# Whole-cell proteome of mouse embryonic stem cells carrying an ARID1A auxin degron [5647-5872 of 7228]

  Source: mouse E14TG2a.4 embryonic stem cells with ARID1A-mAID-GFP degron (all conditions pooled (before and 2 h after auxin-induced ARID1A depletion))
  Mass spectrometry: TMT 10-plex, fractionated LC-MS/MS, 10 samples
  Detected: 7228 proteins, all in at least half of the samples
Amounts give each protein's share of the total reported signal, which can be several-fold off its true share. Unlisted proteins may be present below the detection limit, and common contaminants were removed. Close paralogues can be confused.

| symbol | accession | protein | amount (ppm) |
| --- | --- | --- | --- |
| Dpagt1 | P42867 | UDP-N-acetylglucosamine--dolichyl-phosphate N-acetylglucosaminephosphotransferase | 7.1 |
| Mtnap1 | Q6PIX9 | Mitochondrial nucleoid-associated protein 1 | 7.1 |
| Coa6 | Q8BGD8 | Cytochrome c oxidase assembly factor 6 homolog | 7.1 |
| Irak3 | Q8K4B2 | Interleukin-1 receptor-associated kinase 3 | 7.1 |
| Rab8b | P61028 | Ras-related protein Rab-8B | 7.1 |
| Klhdc2 | Q4G5Y1 | Kelch domain-containing protein 2 | 7.1 |
| Mbd1 | Q9Z2E2 | Methyl-CpG-binding domain protein 1 | 7.1 |
| Atg101 | Q9D8Z6 | Autophagy-related protein 101 | 7.1 |
| Kif16b | B1AVY7 | Kinesin-like protein KIF16B | 7.1 |
| H6pd | Q8CFX1 | GDH/6PGL endoplasmic bifunctional protein | 7.1 |
| Anapc15 | P60007 | Anaphase-promoting complex subunit 15 | 7.1 |
| Zmynd11 | Q8R5C8 | Zinc finger MYND domain-containing protein 11 | 7.1 |
| Arb2a | Q3TNH5 | Cotranscriptional regulator ARB2A | 7.1 |
| Mrps18c | Q8R2L5 | Small ribosomal subunit protein bS18m | 7.1 |
| Slc25a40 | Q8BGP6 | Mitochondrial glutathione transporter SLC25A40 | 7.1 |
| Apbb2 | Q9DBR4 | Amyloid beta precursor protein binding family B member 2 | 7.1 |
| Tspyl1 | O88852 | Testis-specific Y-encoded-like protein 1 | 7.1 |
| Twsg1 | Q9EP52 | Twisted gastrulation protein homolog 1 | 7.1 |
| Exoc6b | A6H5Z3 | Exocyst complex component 6B | 7.1 |
| Ankrd27 | Q3UMR0 | Ankyrin repeat domain-containing protein 27 | 7 |
| Mex3c | Q05A36 | RNA-binding E3 ubiquitin-protein ligase MEX3C | 7 |
| Pgghg | Q8BP56 | Protein-glucosylgalactosylhydroxylysine glucosidase | 7 |
| Arl14epl | Q3UKZ7 | ARL14 effector protein-like | 7 |
| Glmp | Q9JHJ3 | Glycosylated lysosomal membrane protein | 7 |
| Rnf34 | Q99KR6 | E3 ubiquitin-protein ligase RNF34 | 7 |
| Mef2d | Q63943 | Myocyte-specific enhancer factor 2D | 7 |
| Arl2bp | Q9D385 | ADP-ribosylation factor-like protein 2-binding protein | 7 |
| Sema4b | Q62179 | Semaphorin-4B | 7 |
| Lyplal1 | Q3UFF7 | Lysophospholipase-like protein 1 | 7 |
| Mettl4 | Q3U034 | N(6)-adenine-specific methyltransferase METTL4 | 7 |
| Trub2 | Q91WG3 | Pseudouridylate synthase TRUB2, mitochondrial | 7 |
| Otud5 | Q3U2S4 | OTU domain-containing protein 5 | 7 |
| Psen1 | P49769 | Presenilin-1 | 7 |
| Slc31a1 | Q8K211 | High affinity copper uptake protein 1 | 6.9 |
| Stard5 | Q9EPQ7 | StAR-related lipid transfer protein 5 | 6.9 |
| R3hcc1l | Q8BJM3 | Coiled-coil domain-containing protein R3HCC1L | 6.9 |
| Entpd5 | Q9WUZ9 | Ectonucleoside triphosphate diphosphohydrolase 5 | 6.9 |
| Epdr1 | Q99M71 | Mammalian ependymin-related protein 1 | 6.9 |
| Tmem63b | Q3TWI9 | Mechanosensitive cation channel TMEM63B | 6.9 |
| Notch1 | Q01705 | Neurogenic locus notch homolog protein 1 | 6.9 |
| Ppox | P51175 | Protoporphyrinogen oxidase | 6.9 |
| Palb2 | Q3U0P1 | Partner and localizer of BRCA2 | 6.9 |
| Nf1 | Q04690 | Neurofibromin | 6.9 |
| Clcc1 | Q99LI2 | Chloride channel CLIC-like protein 1 | 6.9 |
| Timm10b | Q9WV96 | Mitochondrial import inner membrane translocase subunit Tim10 B | 6.9 |
| Mtarc2 | Q922Q1 | Mitochondrial amidoxime reducing component 2 | 6.9 |
| Atp9b | P98195 | Probable phospholipid-transporting ATPase IIB | 6.8 |
| Mrpl33 | Q9CQP0 | Large ribosomal subunit protein bL33m | 6.8 |
| Hdac8 | Q8VH37 | Histone deacetylase 8 | 6.8 |
| Gcfc2 | Q8BKT3 | Intron Large complex component GCFC2 | 6.8 |
| Tusc2 | Q9WVF8 | Tumor suppressor candidate 2 | 6.8 |
| Nrbf2 | Q8VCQ3 | Nuclear receptor-binding factor 2 | 6.8 |
| Myo1d | Q5SYD0 | Unconventional myosin-Id | 6.8 |
| Desi1 | Q9CQT7 | Desumoylating isopeptidase 1 | 6.8 |
| Tax1bp3 | Q9DBG9 | Tax1-binding protein 3 | 6.8 |
| Cox6b2 | Q80ZN9 | Cytochrome c oxidase subunit 6B2 | 6.8 |
| Znf639 | Q99KZ6 | Zinc finger protein 639 | 6.8 |
| Obi1 | Q8K2Y0 | ORC ubiquitin ligase 1 | 6.8 |
| Usb1 | Q91W78 | U6 snRNA phosphodiesterase 1 | 6.8 |
| Pex7 | P97865 | Peroxisomal targeting signal 2 receptor | 6.8 |
| Bdh2 | Q8JZV9 | Dehydrogenase/reductase SDR family member 6 | 6.8 |
| Nr5a2 | P45448 | Nuclear receptor subfamily 5 group A member 2 | 6.8 |
| Kiaa1210 | E9Q0C6 | Acrosomal protein KIAA1210 | 6.8 |
| Coq8b | Q566J8 | Atypical kinase COQ8B, mitochondrial | 6.8 |
| Abcc5 | Q9R1X5 | ATP-binding cassette sub-family C member 5 | 6.7 |
| Isca1 | Q9D924 | Iron-sulfur cluster assembly 1 homolog, mitochondrial | 6.7 |
| Cmklr1 | P97468 | Chemerin-like receptor 1 | 6.7 |
| Dtx2 | Q8R3P2 | Probable E3 ubiquitin-protein ligase DTX2 | 6.7 |
| Mageb4 | A2A9R3 | Melanoma-associated antigen B4 | 6.7 |
| Slc25a10 | Q9QZD8 | Mitochondrial dicarboxylate carrier | 6.7 |
| Bcl9 | Q9D219 | B-cell CLL/lymphoma 9 protein | 6.7 |
| Plek2 | Q9WV52 | Pleckstrin-2 | 6.7 |
| Birc2 | Q62210 | Baculoviral IAP repeat-containing protein 2 | 6.7 |
| Mfsd5 | Q921Y4 | Molybdate-anion transporter | 6.7 |
| Q9CRW3 | Q9CRW3 | UPF0538 protein C2orf76 homolog | 6.7 |
| Phlda3 | Q9WV95 | Pleckstrin homology-like domain family A member 3 | 6.7 |
| Klc3 | Q91W40 | Kinesin light chain 3 | 6.7 |
| Cdyl | Q9WTK2 | Chromodomain Y-like protein | 6.7 |
| Trim13 | Q9CYB0 | E3 ubiquitin-protein ligase TRIM13 | 6.6 |
| Vps37c | Q8R105 | Vacuolar protein sorting-associated protein 37C | 6.6 |
| Cdk18 | Q04899 | Cyclin-dependent kinase 18 | 6.6 |
| Prkar2b | P31324 | cAMP-dependent protein kinase type II-beta regulatory subunit | 6.6 |
| Tbc1d9b | Q5SVR0 | TBC1 domain family member 9B | 6.6 |
| Kbtbd4 | Q8R179 | Kelch repeat and BTB domain-containing protein 4 | 6.6 |
| Tmem245 | B1AZA5 | Transmembrane protein 245 | 6.6 |
| Pdcd7 | Q9WTY1 | Programmed cell death protein 7 | 6.6 |
| Klf13 | Q9JJZ6 | Krueppel-like factor 13 | 6.6 |
| Atg4b | Q8BGE6 | Cysteine protease ATG4B | 6.6 |
| Bloc1s3 | Q5U5M8 | Biogenesis of lysosome-related organelles complex 1 subunit 3 | 6.6 |
| Trappc2 | Q9CQP2 | Trafficking protein particle complex subunit 2 | 6.6 |
| Eif4g3 | Q80XI3 | Eukaryotic translation initiation factor 4 gamma 3 | 6.6 |
| Tmem109 | Q3UBX0 | Voltage-gated monoatomic cation channel TMEM109 | 6.6 |
| Sdc4 | O35988 | Syndecan-4 | 6.6 |
| Zfp91 | Q62511 | E3 ubiquitin-protein ligase ZFP91 | 6.6 |
| Camkk2 | Q8C078 | Calcium/calmodulin-dependent protein kinase kinase 2 | 6.6 |
| Rbsn | Q80Y56 | Rabenosyn-5 | 6.6 |
| Sap25 | Q1EHW4 | Histone deacetylase complex subunit SAP25 | 6.5 |
| Mtmr6 | Q8VE11 | Phosphatidylinositol-3,5-bisphosphate 3-phosphatase MTMR6 | 6.5 |
| Rel | P15307 | Proto-oncogene c-Rel | 6.5 |
| Q8BGC1 | Q8BGC1 | UPF0489 protein C5orf22 homolog | 6.5 |
| Hes1 | P35428 | Transcription factor HES-1 | 6.5 |
| Rab24 | P35290 | Ras-related protein Rab-24 | 6.5 |
| B9d1 | Q9R1S0 | B9 domain-containing protein 1 | 6.5 |
| Capn2 | O08529 | Calpain-2 catalytic subunit | 6.5 |
| Actr3b | Q641P0 | Actin-related protein 3B | 6.5 |
| Kat14 | Q8CID0 | Cysteine-rich protein 2-binding protein | 6.5 |
| Itpr1 | P11881 | Inositol 1,4,5-trisphosphate-gated calcium channel ITPR1 | 6.5 |
| Coro2b | Q8BH44 | Coronin-2B | 6.5 |
| Tp53bp2 | Q8CG79 | Apoptosis-stimulating of p53 protein 2 | 6.5 |
| Atxn7l3 | A2AWT3 | Ataxin-7-like protein 3 | 6.5 |
| Mettl25 | Q6NXH8 | Probable methyltransferase-like protein 25 | 6.5 |
| Foxk2 | Q3UCQ1 | Forkhead box protein K2 | 6.5 |
| Tepsin | Q3U3N6 | AP-4 complex accessory subunit Tepsin | 6.5 |
| Slc30a6 | Q8BJM5 | Zinc transporter 6 | 6.5 |
| Plcd3 | Q8K2J0 | 1-phosphatidylinositol 4,5-bisphosphate phosphodiesterase delta-3 | 6.5 |
| Kctd5 | Q8VC57 | BTB/POZ domain-containing protein KCTD5 | 6.5 |
| Ydjc | Q14BV6 | Carbohydrate deacetylase | 6.5 |
| Znhit2 | Q9QY66 | Zinc finger HIT domain-containing protein 2 | 6.5 |
| Tnrc6a | Q3UHK8 | Trinucleotide repeat-containing gene 6A protein | 6.5 |
| Scn4b | Q7M729 | Sodium channel regulatory subunit beta-4 | 6.4 |
| Tbc1d31 | Q6NXY1 | TBC1 domain family member 31 | 6.4 |
| Gm2a | Q60648 | Ganglioside GM2 activator | 6.4 |
| Scnm1 | Q8K136 | Sodium channel modifier 1 | 6.4 |
| Rab3ip | Q68EF0 | Rab-3A-interacting protein | 6.4 |
| Borcs7 | Q9CRC6 | BLOC-1-related complex subunit 7 | 6.4 |
| Abhd6 | Q8R2Y0 | Monoacylglycerol lipase ABHD6 | 6.4 |
| Isca2 | Q9DCB8 | Iron-sulfur cluster assembly 2 homolog, mitochondrial | 6.4 |
| Trmu | Q9DAT5 | Mitochondrial tRNA-specific 2-thiouridylase 1 | 6.4 |
| Ttc7b | E9Q6P5 | Tetratricopeptide repeat protein 7B | 6.4 |
| Fv4 | P11370 | Retrovirus-related Env polyprotein from Fv-4 locus | 6.4 |
| Mt1 | P02802 | Metallothionein-1 | 6.4 |
| Csnk1d | Q9DC28 | Casein kinase I isoform delta | 6.4 |
| Pknox1 | O70477 | Homeobox protein PKNOX1 | 6.4 |
| Tead2 | P48301 | Transcriptional enhancer factor TEF-4 | 6.3 |
| Map4k1 | P70218 | Mitogen-activated protein kinase kinase kinase kinase 1 | 6.3 |
| Gtsf1l | Q9CWD0 | Gametocyte-specific factor 1-like | 6.3 |
| Fam117a | Q7TNF9 | Protein FAM117A | 6.3 |
| Hace1 | Q3U0D9 | E3 ubiquitin-protein ligase HACE1 | 6.3 |
| Supt7l | Q9CZV5 | STAGA complex 65 subunit gamma | 6.3 |
| Zfp59 | P16373 | Zinc finger protein 59 | 6.3 |
| Msrb2 | Q78J03 | Methionine-R-sulfoxide reductase B2, mitochondrial | 6.3 |
| Scamp4 | Q9JKV5 | Secretory carrier-associated membrane protein 4 | 6.3 |
| Dcaf11 | Q91VU6 | DDB1- and CUL4-associated factor 11 | 6.3 |
| Srgap3 | Q812A2 | SLIT-ROBO Rho GTPase-activating protein 3 | 6.3 |
| Casp8 | O89110 | Caspase-8 | 6.3 |
| Trim11 | Q99PQ2 | E3 ubiquitin-protein ligase TRIM11 | 6.3 |
| Slc46a1 | Q6PEM8 | Proton-coupled folate transporter | 6.3 |
| Zfyve19 | Q9DAZ9 | Abscission/NoCut checkpoint regulator | 6.3 |
| Kctd3 | Q8BFX3 | BTB/POZ domain-containing protein KCTD3 | 6.3 |
| Taf4b | G5E8Z2 | Transcription initiation factor TFIID subunit 4B | 6.3 |
| Rgs12 | Q8CGE9 | Regulator of G-protein signaling 12 | 6.3 |
| Septin6 | Q9R1T4 | Septin-6 | 6.3 |
| Mrps21 | P58059 | Small ribosomal subunit protein bS21m | 6.3 |
| Abhd14b | Q8VCR7 | Putative protein-lysine deacylase ABHD14B | 6.2 |
| Oxsm | Q9D404 | 3-oxoacyl-[acyl-carrier-protein] synthase, mitochondrial | 6.2 |
| Cutc | Q9D8X1 | Copper homeostasis protein cutC homolog | 6.2 |
| Sort1 | Q6PHU5 | Sortilin | 6.2 |
| Akt1 | P31750 | RAC-alpha serine/threonine-protein kinase | 6.2 |
| Rwdd4 | Q9CPR1 | RWD domain-containing protein 4 | 6.2 |
| Sac3d1 | A6H687 | SAC3 domain-containing protein 1 | 6.2 |
| Asnsd1 | Q8BFS9 | Asparagine synthetase domain-containing protein 1 | 6.2 |
| Znf574 | Q8BY46 | Zinc finger protein 574 | 6.2 |
| Tpk1 | Q9R0M5 | Thiamine pyrophosphokinase 1 | 6.2 |
| Bcorl1 | A2AQH4 | BCL-6 corepressor-like protein 1 | 6.1 |
| Klhl12 | Q8BZM0 | Kelch-like protein 12 | 6.1 |
| Casp9 | Q8C3Q9 | Caspase-9 | 6.1 |
| Ankrd49 | Q8VE42 | Ankyrin repeat domain-containing protein 49 | 6.1 |
| Hs2st1 | Q8R3H7 | Heparan sulfate 2-O-sulfotransferase 1 | 6.1 |
| Jam3 | Q9D8B7 | Junctional adhesion molecule C | 6.1 |
| Bcl2l14 | Q9CPT0 | Apoptosis facilitator Bcl-2-like protein 14 | 6.1 |
| Wars2 | Q9CYK1 | Tryptophan--tRNA ligase, mitochondrial | 6.1 |
| Dmtf1 | Q8CE22 | Cyclin-D-binding Myb-like transcription factor 1 | 6.1 |
| Lgr4 | A2ARI4 | Leucine-rich repeat-containing G-protein coupled receptor 4 | 6.1 |
| Farp1 | F8VPU2 | FERM, ARHGEF and pleckstrin domain-containing protein 1 | 6.1 |
| Snrnp25 | Q8VIK1 | U11/U12 small nuclear ribonucleoprotein 25 kDa protein | 6.1 |
| Nr2c1 | Q505F1 | Nuclear receptor subfamily 2 group C member 1 | 6.1 |
| Chmp6 | P0C0A3 | Charged multivesicular body protein 6 | 6.1 |
| Zfp36l2 | P23949 | mRNA decay activator protein ZFP36L2 | 6.1 |
| Idua | P48441 | Alpha-L-iduronidase | 6.1 |
| Cox18 | Q8VC74 | Cytochrome c oxidase assembly protein COX18, mitochondrial | 6 |
| Pnpla2 | Q8BJ56 | Patatin-like phospholipase domain-containing protein 2 | 6 |
| Gtpbp8 | Q9CY28 | GTP-binding protein 8 | 6 |
| Mbd4 | Q9Z2D7 | Methyl-CpG-binding domain protein 4 | 6 |
| Cept1 | Q8BGS7 | Choline/ethanolaminephosphotransferase 1 | 6 |
| Slc25a36 | Q922G0 | Solute carrier family 25 member 36 | 6 |
| Ilrun | Q3TT38 | Protein ILRUN | 6 |
| Gipc2 | Q9Z2H7 | PDZ domain-containing protein GIPC2 | 6 |
| Stim2 | P83093 | Stromal interaction molecule 2 | 6 |
| Mthfs | Q9D110 | 5-formyltetrahydrofolate cyclo-ligase | 6 |
| Map3k7 | Q62073 | Mitogen-activated protein kinase kinase kinase 7 | 6 |
| Map3k5 | O35099 | Mitogen-activated protein kinase kinase kinase 5 | 6 |
| Nbr1 | P97432 | Next to BRCA1 gene 1 protein | 5.9 |
| Mtus2 | Q3UHD3 | Microtubule-associated tumor suppressor candidate 2 homolog | 5.9 |
| Sik1 | Q60670 | Serine/threonine-protein kinase SIK1 | 5.9 |
| Tradd | Q3U0V2 | Tumor necrosis factor receptor type 1-associated DEATH domain protein | 5.9 |
| Appl2 | Q8K3G9 | DCC-interacting protein 13-beta | 5.9 |
| Znf22 | Q9ERU3 | Zinc finger protein 22 | 5.9 |
| Klf3 | Q60980 | Krueppel-like factor 3 | 5.9 |
| Camsap2 | Q8C1B1 | Calmodulin-regulated spectrin-associated protein 2 | 5.9 |
| Ube2g2 | P60605 | Ubiquitin-conjugating enzyme E2 G2 | 5.9 |
| Mul1 | Q8VCM5 | Mitochondrial ubiquitin ligase activator of NFKB 1 | 5.9 |
| Dppa3 | Q8QZY3 | Developmental pluripotency-associated protein 3 | 5.9 |
| Dcaf17 | Q3TUL7 | DDB1- and CUL4-associated factor 17 | 5.9 |
| Erbb2 | P70424 | Receptor tyrosine-protein kinase erbB-2 | 5.9 |
| Tlr2 | Q9QUN7 | Toll-like receptor 2 | 5.9 |
| Mterf3 | Q8R3J4 | Transcription termination factor 3, mitochondrial | 5.9 |
| Yipf3 | Q3UDR8 | Protein YIPF3 | 5.9 |
| Mrps14 | Q9CR88 | Small ribosomal subunit protein uS14m | 5.9 |
| Vma12 | Q5SYH2 | Vacuolar ATPase assembly protein VMA12 | 5.9 |
| Trnau1ap | Q80VC6 | tRNA selenocysteine 1-associated protein 1 | 5.9 |
| Tada1 | Q99LM9 | Transcriptional adapter 1 | 5.9 |
| Bst2 | Q8R2Q8 | Bone marrow stromal antigen 2 | 5.9 |
| Stx17 | Q9D0I4 | Syntaxin-17 | 5.8 |
| Ehhadh | Q9DBM2 | Peroxisomal bifunctional enzyme | 5.8 |
| Nodal | P43021 | Nodal | 5.8 |
| Depdc5 | P61460 | GATOR1 complex protein DEPDC5 | 5.8 |
| Fyco1 | Q8VDC1 | FYVE and coiled-coil domain-containing protein 1 | 5.8 |
| Opa3 | Q505D7 | Optic atrophy 3 protein homolog | 5.8 |
| Arid3a | Q62431 | AT-rich interactive domain-containing protein 3A | 5.8 |
| Selenok | Q9JLJ1 | Selenoprotein K | 5.8 |
| Plekhg6 | Q8R0J1 | Pleckstrin homology domain-containing family G member 6 | 5.8 |
| Pramel1 | Q99MW3 | Preferentially expressed antigen in melanoma-like protein 1 | 5.8 |
| Agap1 | Q8BXK8 | Arf-GAP with GTPase, ANK repeat and PH domain-containing protein 1 | 5.8 |
| Xiap | Q60989 | E3 ubiquitin-protein ligase XIAP | 5.8 |
| Lemd2 | Q6DVA0 | LEM domain-containing protein 2 | 5.7 |
| Bbc3 | Q99ML1 | Bcl-2-binding component 3 | 5.7 |